Title: Human dermal interstitial fluid taken ex vivo from abdominal skin without applied pressure [1-179 of 899]

Frozen-thawed human abdominal skin was punctured with a hollow microneedle array. Fluid was collected with no applied pressure beyond the 0.9 kPa weight of an insert, and without a collection period, as a baseline for tests of collection time. The fluid was soaked into gauze and extracted into buffer without centrifugation.

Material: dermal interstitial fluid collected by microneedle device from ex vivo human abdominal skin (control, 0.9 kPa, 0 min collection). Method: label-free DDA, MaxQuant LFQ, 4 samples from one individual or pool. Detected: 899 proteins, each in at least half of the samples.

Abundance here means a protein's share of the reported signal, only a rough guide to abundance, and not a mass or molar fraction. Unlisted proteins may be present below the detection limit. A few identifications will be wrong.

Rank	Gene	Accession	Description	Share (%)
1	ALB	P02768	Albumin	35
2	IGHG1	P0DOX5	Immunoglobulin gamma-1 heavy chain	6
3	IGLL5/IGLC1	P0DOX8	Immunoglobulin lambda-1 light chain	3.5
4	P0DOX7	P0DOX7	Immunoglobulin kappa light chain	3.3
5	IGHA1	P01876	Immunoglobulin heavy constant alpha 1	2.3
6	HPX	P02790	Hemopexin	2.2
7	IGKC	P01834	Immunoglobulin kappa constant	2
8	TF	P02787	Serotransferrin	2
9	MARCKS	P29966	Myristoylated alanine-rich C-kinase substrate	1.8
10	ORM1	P02763	Alpha-1-acid glycoprotein 1	1.6
11	ACTB	P60709	Actin, cytoplasmic 1	1.4
12	IGLC2/IGLC3	P0DOY2	Immunoglobulin lambda constant 2	1.4
13	SERPINA1	P01009	Alpha-1-antitrypsin	1.1
14	HP	P00738	Haptoglobin	1.1
15	TPI1	P60174	Triosephosphate isomerase	0.97
16	SFN	P31947	14-3-3 protein sigma	0.76
17	S100A6	P06703	Protein S100-A6	0.7
18	AHSG	P02765	Alpha-2-HS-glycoprotein	0.63
19	GAPDH	P04406	Glyceraldehyde-3-phosphate dehydrogenase	0.63
20	ENO1	P06733	Alpha-enolase	0.6
21	ADH1C	P00326	Alcohol dehydrogenase 1C	0.54
22	PPIA	P62937	Peptidyl-prolyl cis-trans isomerase A	0.52
23	DCN	P07585	Decorin	0.5
24	GSTP1	P09211	Glutathione S-transferase P	0.46
25	GC	P02774	Vitamin D-binding protein	0.45
26	ADH1B/ADH1A	P00325	All-trans-retinol dehydrogenase [NAD(+)] ADH1B	0.45
27	APOA1	P02647	Apolipoprotein A-I	0.41
28	PEBP1	P30086	Phosphatidylethanolamine-binding protein 1	0.4
29	IGHG4	P01861	Immunoglobulin heavy constant gamma 4	0.37
30	PFN1	P07737	Profilin-1	0.34
31	PKM	P14618	Pyruvate kinase PKM	0.32
32	ORM2	P19652	Alpha-1-acid glycoprotein 2	0.31
33	A2M	P01023	Alpha-2-macroglobulin	0.3
34	SOD1	P00441	Superoxide dismutase [Cu-Zn]	0.29
35	LDHA	P00338	L-lactate dehydrogenase A chain	0.28
36	YWHAZ	P63104	14-3-3 protein zeta/delta	0.27
37	TXN	P10599	Thioredoxin	0.26
38	TALDO1	P37837	Transaldolase	0.25
39	PGK1	P00558	Phosphoglycerate kinase 1	0.24
40	IGHG3	P01860	Immunoglobulin heavy constant gamma 3	0.24
41	IGKV3-20	P01619	Immunoglobulin kappa variable 3-20	0.24
42	CFL1	P23528	Cofilin-1	0.23
43	P0DOX2	P0DOX2	Immunoglobulin alpha-2 heavy chain	0.23
44	MIF	P14174	Macrophage migration inhibitory factor	0.23
45	FABP4	P15090	Fatty acid-binding protein, adipocyte	0.23
46	CALM3/CALM2/CALM1	P0DP25	Calmodulin-3	0.23
47	FGG	P02679	Fibrinogen gamma chain	0.23
48	AZGP1	P25311	Zinc-alpha-2-glycoprotein	0.22
49	UBA52/RPS27A/UBB/…	P62987	Ubiquitin-ribosomal protein eL40 fusion protein	0.21
50	CP	P00450	Ceruloplasmin	0.19
51	SERPINA3	P01011	Alpha-1-antichymotrypsin	0.19
52	IGKV2-29/IGKV2D-26/IGKV2D-29/…	A2NJV5	Immunoglobulin kappa variable 2-29	0.19
53	ITIH2	P19823	Inter-alpha-trypsin inhibitor heavy chain H2	0.18
54	SERPING1	P05155	Plasma protease C1 inhibitor	0.18
55	FGB	P02675	Fibrinogen beta chain	0.17
56	FLG	P20930	Filaggrin	0.17
57	PARK7	Q99497	Parkinson disease protein 7	0.17
58	ASS1	P00966	Argininosuccinate synthase	0.16
59	PGAM1	P18669	Phosphoglycerate mutase 1	0.16
60	AMBP	P02760	Protein AMBP	0.16
61	TPSAB1/TPSB2	Q15661	Tryptase alpha/beta-1	0.16
62	C3	P01024	Complement C3	0.15
63	PTMA	P06454	Prothymosin alpha	0.15
64	IGHG2	P01859	Immunoglobulin heavy constant gamma 2	0.14
65	FGA	P02671	Fibrinogen alpha chain	0.14
66	A1BG	P04217	Alpha-1B-glycoprotein	0.14
67	ADH5	P11766	Alcohol dehydrogenase class-3	0.13
68	KRT2	P35908	Keratin, type II cytoskeletal 2 epidermal	0.13
69	LUM	P51884	Lumican	0.13
70	MDH2	P40926	Malate dehydrogenase, mitochondrial	0.13
71	COL1A1	P02452	Collagen alpha-1(I) chain	0.12
72	TAGLN2	P37802	Transgelin-2	0.12
73	ALDOA	P04075	Fructose-bisphosphate aldolase A	0.11
74	GSN	P06396	Gelsolin	0.11
75	TMSB4X	P62328	Thymosin beta-4	0.11
76	KNG1	P01042	Kininogen-1	0.11
77	IGKV3-15	P01624	Immunoglobulin kappa variable 3-15	0.11
78	ADIRF	Q15847	Adipogenesis regulatory factor	0.1
79	APOA2	P02652	Apolipoprotein A-II	0.1
80	ARHGDIA	P52565	Rho GDP-dissociation inhibitor 1	0.1
81	SERPINF1	P36955	Pigment epithelium-derived factor	0.1
82	IGLV3-21	P80748	Immunoglobulin lambda variable 3-21	0.1
83	AHNAK	Q09666	Neuroblast differentiation-associated protein AHNAK	0.098
84	GPI	P06744	Glucose-6-phosphate isomerase	0.097
85	IGLV1-47	P01700	Immunoglobulin lambda variable 1-47	0.097
86	SPINK5	Q9NQ38	Serine protease inhibitor Kazal-type 5	0.096
87	SERPINB5	P36952	Serpin B5	0.096
88	LRG1	P02750	Leucine-rich alpha-2-glycoprotein	0.095
89	TKT	P29401	Transketolase	0.094
90	CFB	P00751	Complement factor B	0.094
91	GLO1	Q04760	Lactoylglutathione lyase	0.094
92	P4HB	P07237	Protein disulfide-isomerase	0.094
93	COL1A2	P08123	Collagen alpha-2(I) chain	0.093
94	KRT10	P13645	Keratin, type I cytoskeletal 10	0.092
95	PRDX5	P30044	Peroxiredoxin-5, mitochondrial	0.091
96	KRT1	P04264	Keratin, type II cytoskeletal 1	0.091
97	CALR	P27797	Calreticulin	0.089
98	PRDX6	P30041	Peroxiredoxin-6	0.088
99	APCS	P02743	Serum amyloid P-component	0.088
100	PRDX1	Q06830	Peroxiredoxin-1	0.088
101	SOD3	P08294	Extracellular superoxide dismutase [Cu-Zn]	0.086
102	FABP5	Q01469	Fatty acid-binding protein 5	0.085
103	C4A	P0C0L4	Complement C4-A	0.085
104	MDH1	P40925	Malate dehydrogenase, cytoplasmic	0.084
105	IGKV3-11/IGKV3D-11	P04433	Immunoglobulin kappa variable 3-11	0.084
106	TPM4	P67936	Tropomyosin alpha-4 chain	0.082
107	CA2	P00918	Carbonic anhydrase 2	0.08
108	HSPA1B/HSPA1A	P0DMV9	Heat shock 70 kDa protein 1B	0.078
109	TAGLN	Q01995	Transgelin	0.076
110	IGHV1-46/IGHV1-8/IGHV1-69/…	P01743	Immunoglobulin heavy variable 1-46	0.074
111	LCP1	P13796	Plastin-2	0.073
112	YWHAB	P31946	14-3-3 protein beta/alpha	0.072
113	CSTB	P04080	Cystatin-B	0.071
114	KRT9	P35527	Keratin, type I cytoskeletal 9	0.069
115	CASP14	P31944	Caspase-14	0.069
116	IGHV1-2	P23083	Immunoglobulin heavy variable 1-2	0.068
117	CBR1	P16152	Carbonyl reductase [NADPH] 1	0.067
118	SERPINC1	P01008	Antithrombin-III	0.066
119	FSCN1	Q16658	Fascin	0.066
120	ITIH1	P19827	Inter-alpha-trypsin inhibitor heavy chain H1	0.066
121	DBI	P07108	Acyl-CoA-binding protein	0.063
122	AGT	P01019	Angiotensinogen	0.063
123	APOH	P02749	Beta-2-glycoprotein 1	0.063
124	IGHM	P01871	Immunoglobulin heavy constant mu	0.062
125	SH3BGRL	O75368	Adapter SH3BGRL	0.061
126	POSTN	Q15063	Periostin	0.061
127	ALDH9A1	P49189	4-trimethylaminobutyraldehyde dehydrogenase	0.061
128	LGALS7	P47929	Galectin-7	0.06
129	EEF1A1/EEF1A1P5	P68104	Elongation factor 1-alpha 1	0.06
130	ALDH1A1	P00352	Aldehyde dehydrogenase 1A1	0.059
131	SOD2	P04179	Superoxide dismutase [Mn], mitochondrial	0.059
132	PRDX2	P32119	Peroxiredoxin-2	0.058
133	IGHV3-7/IGHV3-48/IGHV3-11/…	P01780	Immunoglobulin heavy variable 3-7	0.056
134	YWHAE	P62258	14-3-3 protein epsilon	0.055
135	CTSD	P07339	Cathepsin D	0.055
136	C1QBP	Q07021	Complement component 1 Q subcomponent-binding protein, mitochondrial	0.055
137	F13A1	P00488	Coagulation factor XIII A chain	0.054
138	CA1	P00915	Carbonic anhydrase 1	0.054
139	RNH1	P13489	Ribonuclease inhibitor	0.054
140	IGKV1-33/IGKV1D-33	P01594	Immunoglobulin kappa variable 1-33	0.053
141	ITIH4	Q14624	Inter-alpha-trypsin inhibitor heavy chain H4	0.052
142	CKB	P12277	Creatine kinase B-type	0.052
143	ALDOC	P09972	Fructose-bisphosphate aldolase C	0.052
144	NME2/NME2P1	P22392	Nucleoside diphosphate kinase B	0.051
145	SH3BGRL3	Q9H299	SH3 domain-binding glutamic acid-rich-like protein 3	0.051
146	TTN	Q8WZ42	Titin	0.05
147	SELENBP1	Q13228	Methanethiol oxidase	0.05
148	PEA15	Q15121	Astrocytic phosphoprotein PEA-15	0.05
149	RBP4	P02753	Retinol-binding protein 4	0.05
150	B2M	P61769	Beta-2-microglobulin	0.05
151	IGLV3-25/IGLV3-27	P01717	Immunoglobulin lambda variable 3-25	0.048
152	TTR	P02766	Transthyretin	0.047
153	CLIC1	O00299	Chloride intracellular channel protein 1	0.047
154	DPYSL2	Q16555	Dihydropyrimidinase-related protein 2	0.046
155	ARHGDIB	P52566	Rho GDP-dissociation inhibitor 2	0.046
156	IGLV3-19	P01714	Immunoglobulin lambda variable 3-19	0.046
157	HSPB1	P04792	Heat shock protein beta-1	0.046
158	MSN	P26038	Moesin	0.046
159	AKR1B1	P15121	Aldo-keto reductase family 1 member B1	0.046
160	H1-4	P10412	Histone H1.4	0.045
161	HSPE1	P61604	10 kDa heat shock protein, mitochondrial	0.045
162	CRYZ	Q08257	Quinone oxidoreductase	0.044
163	NUCKS1	Q9H1E3	Nuclear ubiquitous casein and cyclin-dependent kinase substrate 1	0.044
164	CES1	P23141	Liver carboxylesterase 1	0.044
165	CLU	P10909	Clusterin	0.043
166	PHPT1	Q9NRX4	14 kDa phosphohistidine phosphatase	0.043
167	CUTA	O60888	Protein CutA	0.043
168	TUBA1B	P68363	Tubulin alpha-1B chain	0.043
169	PTMS	P20962	Parathymosin	0.043
170	PRELP	P51888	Prolargin	0.043
171	IGHV4-59/IGHV4-38-2/IGHV4-30-4/…	P01825	Immunoglobulin heavy variable 4-59	0.043
172	IGHV3-33/IGHV3-30-3	P01772	Immunoglobulin heavy variable 3-33	0.042
173	AKR1A1	P14550	Aldo-keto reductase family 1 member A1	0.041
174	VIM	P08670	Vimentin	0.041
175	CAT	P04040	Catalase	0.041
176	PEPD	P12955	Xaa-Pro dipeptidase	0.041
177	CYCS	P99999	Cytochrome c	0.041
178	PDIA3	P30101	Protein disulfide-isomerase A3	0.041
179	LAP3	P28838	Cytosol aminopeptidase	0.041

Plasma-derived proteins dominate: albumin, immunoglobulins, hemopexin, transferrin and alpha-1-antitrypsin. Keratinocyte and other cellular proteins such as 14-3-3 sigma and S100-A6 also appear, alongside adipocyte fatty acid-binding protein, which points to material from the damaged tissue. The four replicates are collections from a single donor's skin.